## Protein composition of cow's milk kefir [1-196 of 393]

Kefir is cow's milk fermented by a community of lactic acid bacteria and yeasts. Here whole kefir was digested and its proteins were identified against a combined database of bovine and microbial proteomes. The list pools kefir fermented for one day and for two days.

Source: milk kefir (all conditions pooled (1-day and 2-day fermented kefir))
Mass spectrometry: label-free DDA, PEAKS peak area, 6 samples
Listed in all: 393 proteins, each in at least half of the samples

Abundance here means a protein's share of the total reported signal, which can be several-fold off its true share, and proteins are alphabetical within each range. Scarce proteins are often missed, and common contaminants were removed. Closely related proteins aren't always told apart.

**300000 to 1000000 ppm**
{"gene": "CSN2", "accession": "P02666", "protein name": "Beta-casein"}

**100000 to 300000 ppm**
{"symbol": "CSN1S1", "accession": "P02662", "name": "Alpha-S1-casein"}
{"symbol": "CSN1S2", "accession": "P02663", "name": "Alpha-S2-casein"}

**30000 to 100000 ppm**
{"gene name": "LGB", "accession": "P02754", "name": "Beta-lactoglobulin"}

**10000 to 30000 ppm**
{"gene name": "CSN2", "accession": "Q9TSI0", "protein name": "Beta-casein", "matched species": "Bubalus bubalis"}
{"gene name": "CSN3", "accession": "P02668", "protein name": "Kappa-casein", "matched species": "Bos taurus"}
{"gene name": "GLYCAM1", "accession": "P80195", "protein name": "Glycosylation-dependent cell adhesion molecule 1", "matched species": "Bos taurus"}

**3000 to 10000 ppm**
{"id": "A0AAA9TPF4", "accession": "A0AAA9TPF4", "protein": "Uncharacterized protein", "matched species": "Bos taurus"}
{"id": "ALB", "accession": "P02769", "protein": "Albumin", "matched species": "Bos taurus"}
{"id": "CSN1S1", "accession": "O62823", "protein": "Alpha-S1-casein", "matched species": "Bubalus bubalis"}
{"id": "PIGR", "accession": "P81265", "protein": "Polymeric immunoglobulin receptor", "matched species": "Bos taurus"}

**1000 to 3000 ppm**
{"gene or accession": "A0A3Q1LPG0", "accession": "A0A3Q1LPG0", "name": "Ig-like domain-containing protein", "matched species": "Bos taurus"}
{"gene or accession": "BTN1A1", "accession": "P18892", "name": "Butyrophilin subfamily 1 member A1", "matched species": "Bos taurus"}
{"gene or accession": "C3", "accession": "Q2UVX4", "name": "Complement C3", "matched species": "Bos taurus"}
{"gene or accession": "CSN3", "accession": "P50423", "name": "Kappa-casein", "matched species": "Oreamnos americanus"}
{"gene or accession": "G5E5T5", "accession": "G5E5T5", "name": "Ig-like domain-containing protein", "matched species": "Bos taurus"}
{"gene or accession": "LOC100848610", "accession": "G3N0C7", "name": "Lipocalin/cytosolic fatty-acid binding domain-containing protein", "matched species": "Bos taurus"}
{"gene or accession": "LTF", "accession": "P24627", "name": "Lactotransferrin", "matched species": "Bos taurus"}
{"gene or accession": "P67976", "accession": "P67976", "name": "Beta-lactoglobulin-1/B", "matched species": "Ovis aries"}
{"gene or accession": "PAEP", "accession": "A0A3Q1M701", "name": "Progestagen-associated endometrial protein", "matched species": "Bos taurus"}

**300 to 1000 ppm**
{"id": "A0A3Q1MU93", "accession": "A0A3Q1MU93", "protein name": "Beta-2-microglobulin", "matched species": "Bos taurus"}
{"id": "ANG1", "accession": "P10152", "protein name": "Angiogenin-1", "matched species": "Bos taurus"}
{"id": "AZGP1", "accession": "A0A452DK44", "protein name": "Alpha-2-glycoprotein 1 zinc-binding", "matched species": "Bos taurus"}
{"id": "B2M", "accession": "P01888", "protein name": "Beta-2-microglobulin", "matched species": "Bos taurus"}
{"id": "CD36", "accession": "P26201", "protein name": "Platelet glycoprotein 4", "matched species": "Bos taurus"}
{"id": "CSN1S1", "accession": "P04653", "protein name": "Alpha-S1-casein", "matched species": "Ovis aries"}
{"id": "CSN3", "accession": "Q28417", "protein name": "Kappa-casein", "matched species": "Giraffa camelopardalis"}
{"id": "F1MZ96", "accession": "F1MZ96", "protein name": "Ig-like domain-containing protein", "matched species": "Bos taurus"}
{"id": "FABP3", "accession": "P10790", "protein name": "Fatty acid-binding protein, heart", "matched species": "Bos taurus"}
{"id": "LALBA", "accession": "P09462", "protein name": "Alpha-lactalbumin", "matched species": "Ovis aries"}
{"id": "LLT6_15575", "accession": "T0S2K6", "protein name": "Glyceraldehyde-3-phosphate dehydrogenase", "matched species": "Lactococcus cremoris"}
{"id": "LOC100297192", "accession": "A0AAA9SF39", "protein name": "Ig-like domain-containing protein", "matched species": "Bos taurus"}
{"id": "LPL", "accession": "P11151", "protein name": "Lipoprotein lipase", "matched species": "Bos taurus"}
{"id": "SPP1", "accession": "P31096", "protein name": "Osteopontin", "matched species": "Bos taurus"}
{"id": "XDH", "accession": "P80457", "protein name": "Xanthine dehydrogenase/oxidase", "matched species": "Bos taurus"}

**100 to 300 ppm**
{"gene": "AGPAT1", "accession": "Q95JH0", "name": "1-acyl-sn-glycerol-3-phosphate acyltransferase alpha", "organism": "Ovis aries"}
{"gene": "B4GALT1", "accession": "P08037", "name": "Beta-1,4-galactosyltransferase 1", "organism": "Bos taurus"}
{"gene": "CD14", "accession": "A6QNL0", "name": "Monocyte differentiation antigen CD14", "organism": "Bos taurus"}
{"gene": "CD9", "accession": "A0AAA9RTY1", "name": "CD9 molecule", "organism": "Bos taurus"}
{"gene": "CREG1", "accession": "F1MX50", "name": "Cellular repressor of E1A stimulateds 1", "organism": "Bos taurus"}
{"gene": "CRISP3", "accession": "Q3ZCL0", "name": "Cysteine-rich secretory protein 2", "organism": "Bos taurus"}
{"gene": "CSN1S2", "accession": "P33049", "name": "Alpha-S2-casein", "organism": "Capra hircus"}
{"gene": "CSN2", "accession": "P11839", "name": "Beta-casein", "organism": "Ovis aries"}
{"gene": "CSN3", "accession": "Q95177", "name": "Kappa-casein", "organism": "Rusa unicolor"}
{"gene": "CSN3", "accession": "Q95199", "name": "Kappa-casein", "organism": "Muntiacus reevesi"}
{"gene": "CSN3", "accession": "P42155", "name": "Kappa-casein", "organism": "Bison bonasus"}
{"gene": "CSN3", "accession": "Q29137", "name": "Kappa-casein", "organism": "Tragulus javanicus"}
{"gene": "eno1", "accession": "Q9CHS7", "name": "Enolase 1", "organism": "Lactococcus lactis"}
{"gene": "GC", "accession": "Q3MHN5", "name": "Vitamin D-binding protein", "organism": "Bos taurus"}
{"gene": "GP2", "accession": "A0AAA9TCP0", "name": "Glycoprotein 2", "organism": "Bos taurus"}
{"gene": "HHIPL2", "accession": "E1BGX8", "name": "HHIP like 2", "organism": "Bos taurus"}
{"gene": "LALBA", "accession": "P00712", "name": "Alpha-lactalbumin", "organism": "Capra hircus"}
{"gene": "LGB", "accession": "P02756", "name": "Beta-lactoglobulin", "organism": "Capra hircus"}
{"gene": "LOC524810", "accession": "G3MXB5", "name": "Ig-like domain-containing protein", "organism": "Bos taurus"}
{"gene": "NPC2", "accession": "P79345", "name": "NPC intracellular cholesterol transporter 2", "organism": "Bos taurus"}
{"gene": "NUCB1", "accession": "Q0P569", "name": "Nucleobindin-1", "organism": "Bos taurus"}
{"gene": "NUCB2", "accession": "F6Q8A8", "name": "Nucleobindin 2", "organism": "Bos taurus"}
{"gene": "ocs", "accession": "P94210", "name": "Protein ocs", "organism": "Agrobacterium vitis"}
{"gene": "RNASE1", "accession": "P61824", "name": "Ribonuclease pancreatic", "organism": "Bison bison"}
{"gene": "RNASE4", "accession": "P15467", "name": "Ribonuclease 4", "organism": "Bos taurus"}
{"gene": "TTR", "accession": "O46375", "name": "Transthyretin", "organism": "Bos taurus"}

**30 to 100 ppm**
{"gene name": "A0A3Q1LJT1", "protein id": "A0A3Q1LJT1", "protein": "Ig-like domain-containing protein", "matched species": "Bos taurus"}
{"gene name": "A0A3Q1MT50", "protein id": "A0A3Q1MT50", "protein": "Ig-like domain-containing protein", "matched species": "Bos taurus"}
{"gene name": "A0AAA9SP68", "protein id": "A0AAA9SP68", "protein": "Ig-like domain-containing protein", "matched species": "Bos taurus"}
{"gene name": "A1BG", "protein id": "Q2KJF1", "protein": "Alpha-1B-glycoprotein", "matched species": "Bos taurus"}
{"gene name": "AHSG", "protein id": "P12763", "protein": "Alpha-2-HS-glycoprotein", "matched species": "Bos taurus"}
{"gene name": "APOA4", "protein id": "F1N3Q7", "protein": "Apolipoprotein A-IV", "matched species": "Bos taurus"}
{"gene name": "APOH", "protein id": "P17690", "protein": "Beta-2-glycoprotein 1", "matched species": "Bos taurus"}
{"gene name": "CLU", "protein id": "P17697", "protein": "Clusterin", "matched species": "Bos taurus"}
{"gene name": "CSN3", "protein id": "P42157", "protein": "Kappa-casein", "matched species": "Cervus nippon"}
{"gene name": "CSN3", "protein id": "Q95147", "protein": "Kappa-casein", "matched species": "Rucervus duvaucelii"}
{"gene name": "CST3", "protein id": "P01035", "protein": "Cystatin-C", "matched species": "Bos taurus"}
{"gene name": "DNAJB9", "protein id": "G3MZ88", "protein": "DnaJ homolog subfamily B member 9", "matched species": "Bos taurus"}
{"gene name": "ENO", "protein id": "W0T7K9", "protein": "phosphopyruvate hydratase", "matched species": "Kluyveromyces marxianus"}
{"gene name": "FBA1", "protein id": "W0T9W3", "protein": "Fructose-bisphosphate aldolase", "matched species": "Kluyveromyces marxianus"}
{"gene name": "FGA", "protein id": "P02672", "protein": "Fibrinogen alpha chain", "matched species": "Bos taurus"}
{"gene name": "FGFBP1", "protein id": "Q9MZ06", "protein": "Fibroblast growth factor-binding protein 1", "matched species": "Bos taurus"}
{"gene name": "FGG", "protein id": "P12799", "protein": "Fibrinogen gamma-B chain", "matched species": "Bos taurus"}
{"gene name": "GANAB", "protein id": "A0A3Q1LZU8", "protein": "Glucosidase II alpha subunit", "matched species": "Bos taurus"}
{"gene name": "gap", "protein id": "A0A843YWN0", "protein": "Glyceraldehyde-3-phosphate dehydrogenase", "matched species": "Leuconostoc mesenteroides"}
{"gene name": "GAP1", "protein id": "W0T9E0", "protein": "Glyceraldehyde-3-phosphate dehydrogenase", "matched species": "Kluyveromyces marxianus"}
{"gene name": "GPALPP1", "protein id": "A0AAA9SHQ6", "protein": "GPALPP motifs containing 1", "matched species": "Bos taurus"}
{"gene name": "HSTN", "protein id": "C6KGD8", "protein": "Histatherin", "matched species": "Bos taurus"}
{"gene name": "hup", "protein id": "Q9CI64", "protein": "DNA-binding protein HU", "matched species": "Lactococcus lactis"}
{"gene name": "JCHAIN", "protein id": "A0AAA9SFD8", "protein": "Joining chain of multimeric IgA and IgM", "matched species": "Bos taurus"}
{"gene name": "LGB", "protein id": "P02755", "protein": "Beta-lactoglobulin", "matched species": "Bubalus bubalis"}
{"gene name": "LLT6_00035", "protein id": "T0TLL8", "protein": "Fructose-bisphosphate aldolase", "matched species": "Lactococcus cremoris"}
{"gene name": "LTF", "protein id": "O77811", "protein": "Lactotransferrin", "matched species": "Equus caballus"}
{"gene name": "LTF", "protein id": "Q29477", "protein": "Lactotransferrin", "matched species": "Capra hircus"}
{"gene name": "MUC1", "protein id": "Q8WML4", "protein": "Mucin-1", "matched species": "Bos taurus"}
{"gene name": "NT5E", "protein id": "Q05927", "protein": "5'-nucleotidase", "matched species": "Bos taurus"}
{"gene name": "ORM1", "protein id": "Q3SZR3", "protein": "Alpha-1-acid glycoprotein", "matched species": "Bos taurus"}
{"gene name": "PGK", "protein id": "W0T3H5", "protein": "Phosphoglycerate kinase", "matched species": "Kluyveromyces marxianus"}
{"gene name": "PPIA", "protein id": "P62935", "protein": "Peptidyl-prolyl cis-trans isomerase A", "matched species": "Bos taurus"}
{"gene name": "PTGDS", "protein id": "O02853", "protein": "Prostaglandin-H2 D-isomerase", "matched species": "Bos taurus"}
{"gene name": "pyk", "protein id": "Q07637", "protein": "Pyruvate kinase", "matched species": "Lactococcus lactis"}
{"gene name": "Q2KIT0", "protein id": "Q2KIT0", "protein": "Protein HP-20 homolog", "matched species": "Bos taurus"}
{"gene name": "QSOX1", "protein id": "F1MM32", "protein": "Sulfhydryl oxidase", "matched species": "Bos taurus"}
{"gene name": "SDF4", "protein id": "Q3ZBZ1", "protein": "45 kDa calcium-binding protein", "matched species": "Bos taurus"}
{"gene name": "SELENOF", "protein id": "A8YXY3", "protein": "Selenoprotein F", "matched species": "Bos taurus"}
{"gene name": "SERPINA1", "protein id": "P34955", "protein": "Alpha-1-antiproteinase", "matched species": "Bos taurus"}
{"gene name": "SLC34A2", "protein id": "Q27960", "protein": "Sodium-dependent phosphate transport protein 2B", "matched species": "Bos taurus"}
{"gene name": "tuf", "protein id": "Q9CEI0", "protein": "Elongation factor Tu", "matched species": "Lactococcus lactis"}
{"gene name": "UBA52", "protein id": "P63048", "protein": "Ubiquitin-ribosomal protein eL40 fusion protein", "matched species": "Bos taurus"}
{"gene name": "UBC", "protein id": "P0CH28", "protein": "Polyubiquitin-C", "matched species": "Bos taurus"}

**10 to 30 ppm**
{"gene": "A0A3Q1LSF0", "accession": "A0A3Q1LSF0", "description": "Ig-like domain-containing protein", "matched species": "Bos taurus"}
{"gene": "A0A3Q1LT19", "accession": "A0A3Q1LT19", "description": "Ig-like domain-containing protein", "matched species": "Bos taurus"}
{"gene": "A0A3Q1LZ90", "accession": "A0A3Q1LZ90", "description": "Ig-like domain-containing protein", "matched species": "Bos taurus"}
{"gene": "A0A3Q1NKQ0", "accession": "A0A3Q1NKQ0", "description": "Ig-like domain-containing protein", "matched species": "Bos taurus"}
{"gene": "ABCG2", "accession": "A0A3Q1MHC5", "description": "ATP binding cassette subfamily G member 2", "matched species": "Bos taurus"}
{"gene": "ALB", "accession": "P14639", "description": "Albumin", "matched species": "Ovis aries"}
{"gene": "APOA1", "accession": "P15497", "description": "Apolipoprotein A-I", "matched species": "Bos taurus"}
{"gene": "C7", "accession": "Q29RQ1", "description": "Complement component C7", "matched species": "Bos taurus"}
{"gene": "CATHL1", "accession": "P22226", "description": "Cathelicidin-1", "matched species": "Bos taurus"}
{"gene": "CD81", "accession": "Q3ZCD0", "description": "CD81 antigen", "matched species": "Bos taurus"}
{"gene": "CDC42", "accession": "Q4R4R6", "description": "Cell division control protein 42 homolog", "matched species": "Macaca fascicularis"}
{"gene": "CFB", "accession": "P81187", "description": "Complement factor B", "matched species": "Bos taurus"}
{"gene": "CRISPLD2", "accession": "A6QLZ7", "description": "Cysteine-rich secretory protein LCCL domain-containing 2", "matched species": "Bos taurus"}
{"gene": "CSN3", "accession": "P02670", "description": "Kappa-casein", "matched species": "Capra hircus"}
{"gene": "CTSD", "accession": "A0A3Q1M3Z5", "description": "Cathepsin D", "matched species": "Bos taurus"}
{"gene": "DAG1", "accession": "F1N7D7", "description": "Dystroglycan 1", "matched species": "Bos taurus"}
{"gene": "dnaK", "accession": "P0A3J0", "description": "Chaperone protein DnaK", "matched species": "Lactococcus lactis"}
{"gene": "eno", "accession": "Q5FKM6", "description": "Enolase", "matched species": "Lactobacillus acidophilus"}
{"gene": "ENO2", "accession": "P00925", "description": "Enolase 2", "matched species": "Saccharomyces cerevisiae"}
{"gene": "FGB", "accession": "A0AAA9S6S1", "description": "Fibrinogen beta chain", "matched species": "Bos taurus"}
{"gene": "FOLR3", "accession": "A0A3Q1M762", "description": "Folate receptor 3", "matched species": "Bos taurus"}
{"gene": "G5E604", "accession": "G5E604", "description": "Ig-like domain-containing protein", "matched species": "Bos taurus"}
{"gene": "GAP3", "accession": "P84999", "description": "Glyceraldehyde-3-phosphate dehydrogenase 3", "matched species": "Kluyveromyces marxianus"}
{"gene": "GDI2", "accession": "A0A3Q1MPF1", "description": "Rab GDP dissociation inhibitor", "matched species": "Bos taurus"}
{"gene": "GGT1", "accession": "G3N2D8", "description": "Glutathione hydrolase", "matched species": "Bos taurus"}
{"gene": "GPM1", "accession": "W0T6W1", "description": "Phosphoglycerate mutase", "matched species": "Kluyveromyces marxianus"}
{"gene": "HPX", "accession": "Q3SZV7", "description": "Hemopexin", "matched species": "Bos taurus"}
{"gene": "HTRA1", "accession": "A0A452DI93", "description": "HtrA serine peptidase 1", "matched species": "Bos taurus"}
{"gene": "ITIH4", "accession": "Q3T052", "description": "Inter-alpha-trypsin inhibitor heavy chain H4", "matched species": "Bos taurus"}
{"gene": "lacD", "accession": "T0THA7", "description": "Tagatose 1 6-diphosphate aldolase", "matched species": "Lactococcus cremoris"}
{"gene": "LALBA", "accession": "P28546", "description": "Alpha-lactalbumin", "matched species": "Equus asinus"}
{"gene": "LALBA", "accession": "P00710", "description": "Alpha-lactalbumin", "matched species": "Camelus dromedarius"}
{"gene": "LBP", "accession": "Q2TBI0", "description": "Lipopolysaccharide-binding protein", "matched species": "Bos taurus"}
{"gene": "LCN2", "accession": "E1B6Z6", "description": "Lipocalin 2", "matched species": "Bos taurus"}
{"gene": "LIPG", "accession": "A0A3Q1LR40", "description": "Lipase G endothelial type", "matched species": "Bos taurus"}
{"gene": "MFGE8", "accession": "A0AAA9S567", "description": "Milk fat globule EGF and factor V/VIII domain containing", "matched species": "Bos taurus"}
{"gene": "OS9", "accession": "Q3MHX6", "description": "Protein OS-9", "matched species": "Bos taurus"}
{"gene": "PDC1", "accession": "P33149", "description": "Pyruvate decarboxylase", "matched species": "Kluyveromyces marxianus"}
{"gene": "pgk", "accession": "Q042F2", "description": "Phosphoglycerate kinase", "matched species": "Lactobacillus gasseri"}
{"gene": "pgk", "accession": "Q9CIW1", "description": "Phosphoglycerate kinase", "matched species": "Lactococcus lactis"}
{"gene": "PLIN2", "accession": "Q9TUM6", "description": "Perilipin-2", "matched species": "Bos taurus"}
{"gene": "PSAP", "accession": "P26779", "description": "Prosaposin", "matched species": "Bos taurus"}
{"gene": "Rab18", "accession": "P35293", "description": "Ras-related protein Rab-18", "matched species": "Mus musculus"}
{"gene": "rpsA", "accession": "T0TPG7", "description": "30S ribosomal protein S1", "matched species": "Lactococcus cremoris"}
{"gene": "rpsB", "accession": "Q9CDR4", "description": "Small ribosomal subunit protein uS2", "matched species": "Lactococcus lactis"}
{"gene": "SAA3", "accession": "Q8SQ28", "description": "Serum amyloid A-3 protein", "matched species": "Bos taurus"}
{"gene": "SCGB1D", "accession": "A0JNP2", "description": "Secretoglobin family 1D member", "matched species": "Bos taurus"}
{"gene": "SERPINA3-2", "accession": "A2I7M9", "description": "Serpin A3-2", "matched species": "Bos taurus"}
{"gene": "SIL1", "accession": "A0AAA9SB18", "description": "SIL1 nucleotide exchange factor", "matched species": "Bos taurus"}
{"gene": "TF", "accession": "G3X6N3", "description": "Serotransferrin", "matched species": "Bos taurus"}
{"gene": "tpiA", "accession": "A2RL40", "description": "Triosephosphate isomerase", "matched species": "Lactococcus lactis"}

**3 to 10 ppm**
{"gene or accession": "A0A3Q1LWV8", "accession": "A0A3Q1LWV8", "description": "Ig-like domain-containing protein", "matched species": "Bos taurus"}
{"gene or accession": "A0AAA9TUD4", "accession": "A0AAA9TUD4", "description": "Ig-like domain-containing protein", "matched species": "Bos taurus"}
{"gene or accession": "ADH2", "accession": "W0TDP8", "description": "alcohol dehydrogenase", "matched species": "Kluyveromyces marxianus"}
{"gene or accession": "ANXA5", "accession": "P81287", "description": "Annexin A5", "matched species": "Bos taurus"}
{"gene or accession": "CD59", "accession": "Q32PA1", "description": "CD59 glycoprotein", "matched species": "Bos taurus"}
{"gene or accession": "CD5L", "accession": "A6QNW7", "description": "CD5 molecule like", "matched species": "Bos taurus"}
{"gene or accession": "CIDEA", "accession": "G3N0M6", "description": "Cell death inducing DFFA like effector a", "matched species": "Bos taurus"}
{"gene or accession": "citE", "accession": "O53078", "description": "Citrate lyase subunit beta", "matched species": "Leuconostoc mesenteroides"}
{"gene or accession": "CLEC3B", "accession": "A0A3Q1LZS5", "description": "C-type lectin domain family 3 member B", "matched species": "Bos taurus"}
{"gene or accession": "COL14A1", "accession": "A0A3Q1N775", "description": "Collagen type XIV alpha 1 chain", "matched species": "Bos taurus"}
{"gene or accession": "CP", "accession": "F1N076", "description": "ferroxidase", "matched species": "Bos taurus"}
{"gene or accession": "CRTAC1", "accession": "F1MFI4", "description": "Cartilage acidic protein 1", "matched species": "Bos taurus"}
{"gene or accession": "CSN3", "accession": "P42156", "description": "Kappa-casein", "matched species": "Capricornis crispus"}
{"gene or accession": "CSN3", "accession": "P11840", "description": "Kappa-casein", "matched species": "Bubalus bubalis"}
{"gene or accession": "CTSL", "accession": "P25975", "description": "Procathepsin L", "matched species": "Bos taurus"}
{"gene or accession": "CYB5R3", "accession": "A0AAA9T4A9", "description": "Cytochrome b5 reductase 3", "matched species": "Bos taurus"}
{"gene or accession": "F2", "accession": "A0A452DI66", "description": "Prothrombin", "matched species": "Bos taurus"}
{"gene or accession": "fusA", "accession": "Q9CDG1", "description": "Elongation factor G", "matched species": "Lactococcus lactis"}
{"gene or accession": "gap", "accession": "D0R533", "description": "Glyceraldehyde-3-phosphate dehydrogenase", "matched species": "Lactobacillus johnsonii"}
{"gene or accession": "gpmA", "accession": "Q9CIM0", "description": "2,3-bisphosphoglycerate-dependent phosphoglycerate mutase", "matched species": "Lactococcus lactis"}
{"gene or accession": "GSN", "accession": "F1N1I6", "description": "Gelsolin", "matched species": "Bos taurus"}
{"gene or accession": "Kkor_1635", "accession": "C7RCQ5", "description": "UPF0761 membrane protein Kkor_1635", "matched species": "Kangiella koreensis"}
{"gene or accession": "lacB", "accession": "P23495", "description": "Galactose-6-phosphate isomerase subunit LacB", "matched species": "Lactococcus lactis"}
{"gene or accession": "ldh1", "accession": "Q01462", "description": "L-lactate dehydrogenase 1", "matched species": "Lactococcus lactis"}
{"gene or accession": "LLT6_07855", "accession": "T0SEP2", "description": "Acetolactate synthase", "matched species": "Lactococcus cremoris"}
{"gene or accession": "LLT6_09015", "accession": "T0TKK3", "description": "Major cold shock protein", "matched species": "Lactococcus cremoris"}
{"gene or accession": "LTF", "accession": "Q9TUM0", "description": "Lactotransferrin", "matched species": "Camelus dromedarius"}
{"gene or accession": "LYZ", "accession": "P11376", "description": "Lysozyme C, milk isozyme", "matched species": "Equus caballus"}
{"gene or accession": "MUC16", "accession": "A0AAA9T6Q4", "description": "Uncharacterized protein", "matched species": "Bos taurus"}
{"gene or accession": "P30901", "accession": "P30901", "description": "D-lactate dehydrogenase", "matched species": "Lactobacillus helveticus"}
{"gene or accession": "pgi", "accession": "P81181", "description": "Glucose-6-phosphate isomerase", "matched species": "Lactococcus lactis"}
{"gene or accession": "Q2KIU3", "accession": "Q2KIU3", "description": "Protein HP-25 homolog 2", "matched species": "Bos taurus"}
{"gene or accession": "Q8I0T3", "accession": "Q8I0T3", "description": "Histone H2A", "matched species": "Mytilus edulis"}
{"gene or accession": "RNASE2", "accession": "A0A3Q1LIW8", "description": "Ribonuclease A family member 2", "matched species": "Bos taurus"}
{"gene or accession": "rplV", "accession": "T0S5S7", "description": "Large ribosomal subunit protein uL22", "matched species": "Lactococcus cremoris"}
{"gene or accession": "rpmD", "accession": "Q9CDY1", "description": "Large ribosomal subunit protein uL30", "matched species": "Lactococcus lactis"}
{"gene or accession": "rpsD", "accession": "Q9CIS2", "description": "Small ribosomal subunit protein uS4", "matched species": "Lactococcus lactis"}
{"gene or accession": "SERPINF1", "accession": "Q95121", "description": "Pigment epithelium-derived factor", "matched species": "Bos taurus"}
{"gene or accession": "sodA", "accession": "P0A4J2", "description": "Superoxide dismutase [Mn]", "matched species": "Lactococcus lactis"}
{"gene or accession": "tuf", "accession": "Q5FKR8", "description": "Elongation factor Tu", "matched species": "Lactobacillus acidophilus"}

Caseins and beta-lactoglobulin dominate, as they do in milk. Milk fat globule membrane proteins such as butyrophilin, xanthine dehydrogenase, CD36 and GLYCAM1 also appear, along with immune proteins including the polymeric immunoglobulin receptor and lactotransferrin. Microbial proteins such as a Lactococcus glyceraldehyde-3-phosphate dehydrogenase, DnaK and OppA rank far below the main milk proteins.